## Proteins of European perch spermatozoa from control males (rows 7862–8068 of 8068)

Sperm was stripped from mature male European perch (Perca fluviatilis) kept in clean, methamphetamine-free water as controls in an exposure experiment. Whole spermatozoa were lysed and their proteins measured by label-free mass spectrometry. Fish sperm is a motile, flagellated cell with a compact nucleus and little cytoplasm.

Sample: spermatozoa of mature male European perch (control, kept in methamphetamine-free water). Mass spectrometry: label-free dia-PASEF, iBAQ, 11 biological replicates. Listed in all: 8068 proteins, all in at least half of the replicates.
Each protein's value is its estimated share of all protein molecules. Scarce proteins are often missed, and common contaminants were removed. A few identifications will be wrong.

| rank | symbol | protein | share (ppm) | detected in |
| --- | --- | --- | --- | --- |
| 7862 | EPR50_G00231340 | Exocyst complex component Sec8 | 0.9 | 6/11 |
| 7863 | PFLUV_G00030350 | Nance-Horan syndrome b (congenital cataracts and dental anomalies) | 0.9 | 6/11 |
| 7864 | EPR50_G00118230 | Protein kinase domain-containing protein | 0.9 | 6/11 |
| 7865 | PFLUV_G00114780 | Laminin G domain-containing protein | 0.9 | 8/11 |
| 7866 | PFLUV_G00254230 | Zinc finger homeobox protein 4-like | 0.9 | 6/11 |
| 7867 | EPR50_G00017190 | Amyloid-beta A4 precursor protein-binding family B member 2 | 0.9 | 6/11 |
| 7868 | EPR50_G00061640 | Btz domain-containing protein | 0.9 | 6/11 |
| 7869 | EPR50_G00114430 | Telomere-associated protein Rif1 N-terminal domain-containing protein | 0.89 | 9/11 |
| 7870 | PFLUV_G00142290 | Ig-like domain-containing protein | 0.89 | 6/11 |
| 7871 | EPR50_G00083260 | tubulin-glutamate carboxypeptidase | 0.89 | 6/11 |
| 7872 | PFLUV_G00203500 | Neurogenic locus notch homolog protein 1 | 0.89 | 7/11 |
| 7873 | EPR50_G00130610 | Sushi domain-containing protein | 0.89 | 7/11 |
| 7874 | EPR50_G00116970 | Collagen IV NC1 domain-containing protein | 0.88 | 7/11 |
| 7875 | PFLUV_G00170010 | UBC core domain-containing protein | 0.88 | 8/11 |
| 7876 | EPR50_G00228390 | B30.2/SPRY domain-containing protein | 0.88 | 7/11 |
| 7877 | PFLUV_G00018050 | Sortilin-related receptor | 0.88 | 9/11 |
| 7878 | PFLUV_G00095730 | Iron-responsive element-binding protein 2 | 0.88 | 6/11 |
| 7879 | EPR50_G00204420 | Protein unc-79 homolog | 0.87 | 8/11 |
| 7880 | PFLUV_G00223490 | RRM domain-containing protein | 0.86 | 7/11 |
| 7881 | PFLUV_G00110300 | Tyrosine-protein kinase receptor | 0.86 | 6/11 |
| 7882 | EPR50_G00188590 | ZZ-type domain-containing protein | 0.86 | 9/11 |
| 7883 | PFLUV_G00038600 | Calponin-homology (CH) domain-containing protein | 0.85 | 8/11 |
| 7884 | PFLUV_G00245770 | Tectonin beta-propeller repeat-containing protein 1 | 0.85 | 6/11 |
| 7885 | EPR50_G00230420 | Golgin B1 | 0.85 | 8/11 |
| 7886 | EPR50_G00163090 | PDZ domain-containing protein | 0.85 | 6/11 |
| 7887 | PFLUV_G00157590 | CUB domain-containing protein | 0.85 | 7/11 |
| 7888 | EPR50_G00156820 | Peroxin/Ferlin domain-containing protein | 0.85 | 6/11 |
| 7889 | PFLUV_G00093260 | C2 domain-containing protein | 0.84 | 6/11 |
| 7890 | EPR50_G00036800 | RZ-type domain-containing protein | 0.84 | 8/11 |
| 7891 | EPR50_G00090040 | Round spermatid basic protein 1-like | 0.84 | 6/11 |
| 7892 | EPR50_G00191150 | Anaphase-promoting complex subunit 4 WD40 domain-containing protein | 0.84 | 6/11 |
| 7893 | PFLUV_G00096630 | SH3 and multiple ankyrin repeat domains protein 3 | 0.84 | 6/11 |
| 7894 | PFLUV_G00113950 | SZT2 subunit of KICSTOR complex | 0.84 | 9/11 |
| 7895 | PFLUV_G00039980 | Myosin motor domain-containing protein | 0.84 | 7/11 |
| 7896 | PFLUV_G00161400 | C2H2-type domain-containing protein | 0.83 | 6/11 |
| 7897 | PFLUV_G00138620 | Rho-GAP domain-containing protein | 0.83 | 6/11 |
| 7898 | PFLUV_G00063100 | Calcium-transporting ATPase | 0.83 | 6/11 |
| 7899 | PFLUV_G00053800 | C2H2-type domain-containing protein | 0.83 | 6/11 |
| 7900 | EPR50_G00066000 | NTR domain-containing protein | 0.83 | 7/11 |
| 7901 | PFLUV_G00107880 | J domain-containing protein | 0.83 | 6/11 |
| 7902 | EPR50_G00085160 | Neural-cadherin | 0.82 | 8/11 |
| 7903 | PFLUV_G00191130 | Neurobeachin a | 0.82 | 10/11 |
| 7904 | PFLUV_G00265400 | Dedicator of cytokinesis protein 4 | 0.82 | 8/11 |
| 7905 | PFLUV_G00276670 | Zinc finger E-box-binding homeobox 2 | 0.82 | 6/11 |
| 7906 | PFLUV_G00021300 | CWF19-like protein 2 | 0.82 | 6/11 |
| 7907 | PFLUV_G00110560 | CAP-Gly domain-containing protein | 0.82 | 9/11 |
| 7908 | PFLUV_G00032700 | Protogenin | 0.82 | 6/11 |
| 7909 | PFLUV_G00062660 | Laminin subunit beta-2-like | 0.82 | 6/11 |
| 7910 | EPR50_G00189650 | SH3 domain-containing protein | 0.82 | 6/11 |
| 7911 | PFLUV_G00141550 | Collagen alpha-3(VI) chain | 0.82 | 8/11 |
| 7912 | PFLUV_G00099830 | DUF3715 domain-containing protein | 0.81 | 8/11 |
| 7913 | PFLUV_G00015320 | B30.2/SPRY domain-containing protein | 0.81 | 6/11 |
| 7914 | EPR50_G00076500 | EGF-like domain-containing protein | 0.81 | 11/11 |
| 7915 | PFLUV_G00099340 | Uncharacterized protein | 0.81 | 6/11 |
| 7916 | EPR50_G00118390 | EGF-like domain-containing protein | 0.81 | 10/11 |
| 7917 | PFLUV_G00180000 | HP domain-containing protein | 0.8 | 7/11 |
| 7918 | EPR50_G00056750 | non-specific serine/threonine protein kinase | 0.8 | 7/11 |
| 7919 | EPR50_G00118370 | Collagen alpha-1(XXVIII) chain | 0.8 | 6/11 |
| 7920 | PFLUV_G00133800 | Receptor-type tyrosine-protein phosphatase F | 0.8 | 6/11 |
| 7921 | PFLUV_G00135700 | SH3 domain-containing protein | 0.8 | 8/11 |
| 7922 | PFLUV_G00045250 | Uncharacterized protein | 0.8 | 7/11 |
| 7923 | PFLUV_G00173480 | CARD domain-containing protein | 0.8 | 6/11 |
| 7924 | PFLUV_G00191580 | FAT atypical cadherin 3b | 0.79 | 11/11 |
| 7925 | EPR50_G00018400 | Centlein | 0.79 | 6/11 |
| 7926 | EPR50_G00194860 | Matrin-type domain-containing protein | 0.79 | 9/11 |
| 7927 | PFLUV_G00116150 | NIDO domain-containing protein | 0.78 | 8/11 |
| 7928 | EPR50_G00233080 | Poly [ADP-ribose] polymerase | 0.78 | 6/11 |
| 7929 | EPR50_G00012900 | SH2 domain-containing protein | 0.78 | 6/11 |
| 7930 | PFLUV_G00107730 | Uncharacterized protein | 0.78 | 7/11 |
| 7931 | PFLUV_G00192360 | DEUBAD domain-containing protein | 0.78 | 6/11 |
| 7932 | PFLUV_G00245820 | FAT domain-containing protein | 0.78 | 10/11 |
| 7933 | PFLUV_G00105560 | NACHT domain-containing protein | 0.78 | 6/11 |
| 7934 | EPR50_G00134820 | Zinc finger and BTB domain-containing protein 21 | 0.78 | 6/11 |
| 7935 | PFLUV_G00131930 | non-specific protein-tyrosine kinase | 0.78 | 6/11 |
| 7936 | EPR50_G00062800 | procollagen-proline 3-dioxygenase | 0.77 | 6/11 |
| 7937 | PFLUV_G00162410 | Uncharacterized protein | 0.77 | 6/11 |
| 7938 | PFLUV_G00091150 | VWFA domain-containing protein | 0.77 | 6/11 |
| 7939 | PFLUV_G00046690 | Nck-associated protein 1-like | 0.77 | 6/11 |
| 7940 | EPR50_G00244710 | Laminin G domain-containing protein | 0.77 | 6/11 |
| 7941 | EPR50_G00201700 | Phospholipid-transporting ATPase | 0.77 | 6/11 |
| 7942 | PFLUV_G00213790 | A kinase-anchoring proteins AKAP-5 and AKAP-12 calmodulin (CaM)-binding domain-containing protein | 0.76 | 6/11 |
| 7943 | PFLUV_G00245250 | FHA domain-containing protein | 0.76 | 6/11 |
| 7944 | EPR50_G00013070 | Myosin motor domain-containing protein | 0.75 | 9/11 |
| 7945 | EPR50_G00006950 | Protein unc-13 homolog C | 0.75 | 6/11 |
| 7946 | PFLUV_G00256690 | Actin interacting protein 3-like C-terminal domain-containing protein | 0.75 | 8/11 |
| 7947 | PFLUV_G00098730 | VWFD domain-containing protein | 0.74 | 6/11 |
| 7948 | EPR50_G00036980 | RING-type domain-containing protein | 0.74 | 6/11 |
| 7949 | PFLUV_G00076820 | HECT domain-containing protein | 0.73 | 10/11 |
| 7950 | EPR50_G00113200 | Ig-like domain-containing protein | 0.73 | 6/11 |
| 7951 | PFLUV_G00245320 | Angiotensin-converting enzyme | 0.73 | 6/11 |
| 7952 | EPR50_G00126350 | Obscurin | 0.73 | 9/11 |
| 7953 | EPR50_G00070090 | Centrosomal protein of 192 kDa | 0.73 | 8/11 |
| 7954 | EPR50_G00121240 | Symplekin C-terminal domain-containing protein | 0.73 | 6/11 |
| 7955 | PFLUV_G00159260 | Microtubule actin crosslinking factor 1 | 0.73 | 11/11 |
| 7956 | PFLUV_G00113100 | K Homology domain-containing protein | 0.73 | 7/11 |
| 7957 | EPR50_G00045690 | Tight junction protein ZO-2-like | 0.72 | 6/11 |
| 7958 | EPR50_G00146560 | HIVEP zinc finger 1 | 0.72 | 7/11 |
| 7959 | EPR50_G00048450 | Hemicentin-2 | 0.72 | 6/11 |
| 7960 | PFLUV_G00240580 | Death domain-containing protein | 0.72 | 8/11 |
| 7961 | EPR50_G00217450 | Polycystic kidney disease 1b | 0.72 | 8/11 |
| 7962 | EPR50_G00003910 | Ig-like domain-containing protein | 0.72 | 7/11 |
| 7963 | PFLUV_G00203510 | CKK domain-containing protein | 0.71 | 6/11 |
| 7964 | EPR50_G00048230 | Nuclear receptor corepressor 2 | 0.71 | 7/11 |
| 7965 | PFLUV_G00061250 | Bassoon presynaptic cytomatrix protein | 0.71 | 8/11 |
| 7966 | PFLUV_G00056210 | Nuclear receptor coactivator | 0.7 | 6/11 |
| 7967 | PFLUV_G00178270 | Notch receptor 3 | 0.7 | 6/11 |
| 7968 | PFLUV_G00224560 | DNA mismatch repair protein | 0.7 | 6/11 |
| 7969 | PFLUV_G00116590 | Cohesin subunit SA | 0.7 | 6/11 |
| 7970 | PFLUV_G00150240 | Ig-like domain-containing protein | 0.69 | 6/11 |
| 7971 | PFLUV_G00156570 | CUB and Sushi multiple domains 3a | 0.69 | 6/11 |
| 7972 | PFLUV_G00032680 | RFX-type winged-helix domain-containing protein | 0.69 | 6/11 |
| 7973 | EPR50_G00103120 | Uncharacterized protein | 0.69 | 8/11 |
| 7974 | PFLUV_G00225610 | Anaphase-promoting complex subunit 4 WD40 domain-containing protein | 0.68 | 6/11 |
| 7975 | EPR50_G00022900 | Cadherin domain-containing protein | 0.68 | 7/11 |
| 7976 | EPR50_G00014060 | Rap-GAP domain-containing protein | 0.68 | 6/11 |
| 7977 | PFLUV_G00263400 | Membrane-associated guanylate kinase, WW and PDZ domain-containing protein 2 | 0.68 | 6/11 |
| 7978 | PFLUV_G00138340 | HP domain-containing protein | 0.67 | 8/11 |
| 7979 | EPR50_G00199520 | Zonadhesin | 0.67 | 9/11 |
| 7980 | PFLUV_G00248590 | Myosin motor domain-containing protein | 0.67 | 6/11 |
| 7981 | EPR50_G00203560 | Signal-induced proliferation-associated 1-like protein 1 | 0.67 | 7/11 |
| 7982 | PFLUV_G00010310 | Methylcytosine dioxygenase TET | 0.67 | 6/11 |
| 7983 | PFLUV_G00215460 | FH2 domain-containing protein | 0.66 | 6/11 |
| 7984 | PFLUV_G00015580 | Collagen IV NC1 domain-containing protein | 0.66 | 7/11 |
| 7985 | PFLUV_G00023810 | Mediator of RNA polymerase II transcription subunit 13 | 0.66 | 6/11 |
| 7986 | EPR50_G00026630 | Nuclear mitotic apparatus protein 1 N-terminal hook domain-containing protein | 0.66 | 7/11 |
| 7987 | PFLUV_G00025440 | asparagine--tRNA ligase | 0.65 | 6/11 |
| 7988 | EPR50_G00135990 | Myosin motor domain-containing protein | 0.65 | 6/11 |
| 7989 | EPR50_G00224110 | Phosphatidylinositol-3,4,5-trisphosphate-dependent Rac exchange factor 2 | 0.64 | 7/11 |
| 7990 | PFLUV_G00009160 | Smr domain-containing protein | 0.64 | 6/11 |
| 7991 | EPR50_G00100750 | RING-type E3 ubiquitin transferase | 0.63 | 11/11 |
| 7992 | EPR50_G00095240 | BAT2 N-terminal domain-containing protein | 0.63 | 7/11 |
| 7993 | PFLUV_G00147110 | Fibronectin type-III domain-containing protein | 0.62 | 6/11 |
| 7994 | PFLUV_G00273700 | Striated muscle preferentially expressed protein kinase-like | 0.61 | 8/11 |
| 7995 | PFLUV_G00239460 | RING-type E3 ubiquitin transferase | 0.61 | 10/11 |
| 7996 | PFLUV_G00128950 | Unconventional myosin-X | 0.61 | 7/11 |
| 7997 | EPR50_G00097800 | Uncharacterized protein | 0.61 | 6/11 |
| 7998 | PFLUV_G00274030 | Cortactin-binding protein-2 N-terminal domain-containing protein | 0.6 | 6/11 |
| 7999 | EPR50_G00139770 | ASD2 domain-containing protein | 0.6 | 6/11 |
| 8000 | PFLUV_G00034380 | FERM domain-containing protein | 0.6 | 7/11 |
| 8001 | PFLUV_G00142320 | Striated muscle preferentially expressed protein kinase-like | 0.59 | 10/11 |
| 8002 | EPR50_G00070720 | Uncharacterized protein | 0.59 | 6/11 |
| 8003 | EPR50_G00237750 | non-specific serine/threonine protein kinase | 0.59 | 6/11 |
| 8004 | EPR50_G00036070 | Immunoglobulin-like and fibronectin type III domain-containing protein 1 | 0.58 | 6/11 |
| 8005 | EPR50_G00228640 | protein-tyrosine-phosphatase | 0.58 | 6/11 |
| 8006 | EPR50_G00156340 | Ion transport domain-containing protein | 0.58 | 6/11 |
| 8007 | PFLUV_G00191750 | E3 ubiquitin-protein ligase listerin | 0.57 | 6/11 |
| 8008 | EPR50_G00051870 | DNA excision repair protein ERCC-6-like 2 | 0.57 | 6/11 |
| 8009 | PFLUV_G00162260 | Ankyrin-2-like | 0.56 | 7/11 |
| 8010 | PFLUV_G00204440 | non-specific serine/threonine protein kinase | 0.56 | 7/11 |
| 8011 | PFLUV_G00070860 | RZZ complex subunit KNTC1/ROD C-terminal domain-containing protein | 0.56 | 6/11 |
| 8012 | EPR50_G00023260 | EGF-like domain-containing protein | 0.55 | 6/11 |
| 8013 | EPR50_G00170400 | P/Homo B domain-containing protein | 0.55 | 6/11 |
| 8014 | PFLUV_G00106560 | Rab-GAP TBC domain-containing protein | 0.55 | 9/11 |
| 8015 | PFLUV_G00032050 | UDENN domain-containing protein | 0.54 | 6/11 |
| 8016 | EPR50_G00154180 | PHD-type domain-containing protein | 0.54 | 7/11 |
| 8017 | EPR50_G00190410 | Knl1 C-terminal RWD domain-containing protein | 0.54 | 7/11 |
| 8018 | PFLUV_G00177520 | Protein-tyrosine-phosphatase | 0.54 | 6/11 |
| 8019 | PFLUV_G00082060 | AAA+ ATPase domain-containing protein | 0.54 | 9/11 |
| 8020 | EPR50_G00147890 | [histone H3]-lysine(4) N-methyltransferase | 0.53 | 7/11 |
| 8021 | EPR50_G00093420 | protein-tyrosine-phosphatase | 0.53 | 7/11 |
| 8022 | PFLUV_G00070980 | Kinesin motor domain-containing protein | 0.53 | 6/11 |
| 8023 | EPR50_G00099020 | Unconventional myosin-IXb | 0.53 | 6/11 |
| 8024 | PFLUV_G00224370 | tRNA/rRNA methyltransferase SpoU type domain-containing protein | 0.51 | 6/11 |
| 8025 | EPR50_G00136310 | Down syndrome cell adhesion molecule | 0.51 | 6/11 |
| 8026 | EPR50_G00090880 | Microtubule-associated protein 1A | 0.5 | 7/11 |
| 8027 | EPR50_G00006290 | Usherin | 0.49 | 8/11 |
| 8028 | EPR50_G00235480 | Dedicator of cytokinesis protein 9 | 0.49 | 7/11 |
| 8029 | PFLUV_G00210150 | Kinesin motor domain-containing protein | 0.48 | 6/11 |
| 8030 | PFLUV_G00257620 | J domain-containing protein | 0.47 | 7/11 |
| 8031 | EPR50_G00008960 | GRIP domain-containing protein | 0.47 | 8/11 |
| 8032 | PFLUV_G00030570 | Fibronectin | 0.46 | 6/11 |
| 8033 | PFLUV_G00043070 | EGF-like domain-containing protein | 0.46 | 8/11 |
| 8034 | PFLUV_G00247310 | Polycystin-1-like | 0.46 | 6/11 |
| 8035 | EPR50_G00012230 | Dynein heavy chain domain-containing protein 1 | 0.45 | 8/11 |
| 8036 | EPR50_G00231320 | Collagen alpha-1(VII) chain-like | 0.45 | 7/11 |
| 8037 | PFLUV_G00212370 | Neuroblastoma-amplified sequence | 0.45 | 6/11 |
| 8038 | EPR50_G00083980 | CCR4-NOT transcription complex subunit 1 | 0.44 | 7/11 |
| 8039 | PFLUV_G00134430 | Myomesin | 0.44 | 6/11 |
| 8040 | PFLUV_G00237430 | A kinase (PRKA) anchor protein 6 | 0.44 | 7/11 |
| 8041 | PFLUV_G00123900 | PDZ domain-containing protein | 0.44 | 9/11 |
| 8042 | PFLUV_G00025000 | Calx-beta domain-containing protein | 0.42 | 7/11 |
| 8043 | EPR50_G00113850 | Titin | 0.42 | 10/11 |
| 8044 | PFLUV_G00101220 | Immunoglobulin superfamily member 22 | 0.42 | 6/11 |
| 8045 | EPR50_G00080530 | Laminin subunit beta-2 | 0.41 | 6/11 |
| 8046 | PFLUV_G00005700 | Polycystin-1 | 0.41 | 6/11 |
| 8047 | EPR50_G00078510 | UBR-type domain-containing protein | 0.4 | 8/11 |
| 8048 | EPR50_G00009780 | Vacuolar protein sorting 13 homolog C | 0.4 | 9/11 |
| 8049 | EPR50_G00022710 | Protein furry homolog | 0.4 | 6/11 |
| 8050 | EPR50_G00069860 | VWFD domain-containing protein | 0.38 | 6/11 |
| 8051 | EPR50_G00120140 | EGF-like domain-containing protein | 0.38 | 7/11 |
| 8052 | PFLUV_G00147290 | RCR-type E3 ubiquitin transferase | 0.38 | 9/11 |
| 8053 | CHD8 | Chromodomain-helicase-DNA-binding protein 8 | 0.38 | 6/11 |
| 8054 | EPR50_G00183160 | Midasin | 0.37 | 6/11 |
| 8055 | PFLUV_G00245530 | BAH domain-containing protein | 0.36 | 7/11 |
| 8056 | PFLUV_G00264020 | Zinc finger piccolo-type domain-containing protein | 0.36 | 8/11 |
| 8057 | PFLUV_G00083710 | Dynein, axonemal, heavy chain 11 | 0.36 | 7/11 |
| 8058 | PFLUV_G00234090 | Anaphase-promoting complex subunit 4-like WD40 domain-containing protein | 0.35 | 6/11 |
| 8059 | PFLUV_G00192370 | Ryanodine receptor 1 | 0.34 | 7/11 |
| 8060 | EPR50_G00189240 | Vitellogenin domain-containing protein | 0.34 | 6/11 |
| 8061 | PFLUV_G00230620 | Calponin-homology (CH) domain-containing protein | 0.34 | 8/11 |
| 8062 | PFLUV_G00265830 | Cadherin EGF LAG seven-pass G-type receptor 1 | 0.33 | 7/11 |
| 8063 | PFLUV_G00214420 | Vitellogenin domain-containing protein | 0.32 | 6/11 |
| 8064 | EPR50_G00162900 | non-specific serine/threonine protein kinase | 0.29 | 6/11 |
| 8065 | EPR50_G00007850 | Calponin-homology (CH) domain-containing protein | 0.29 | 6/11 |
| 8066 | PFLUV_G00159210 | SET domain-containing protein | 0.23 | 7/11 |
| 8067 | PFLUV_G00150350 | Titin | 0.13 | 10/11 |
| 8068 | PFLUV_G00213830 | Calponin-homology (CH) domain-containing protein | 0.13 | 7/11 |